# Calcium uniporter protein (ROHU_019903) in Labeo rohita

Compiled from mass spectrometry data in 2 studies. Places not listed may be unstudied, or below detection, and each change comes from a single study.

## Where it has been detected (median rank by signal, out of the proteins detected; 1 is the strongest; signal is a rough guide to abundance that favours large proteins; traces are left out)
- kidney (Labeo rohita with Edwardsiella tarda)  #300 of 660 (1 study)
- intestine  #560 of 2000 (1 study)
- kidney  #370 of 820 (1 study)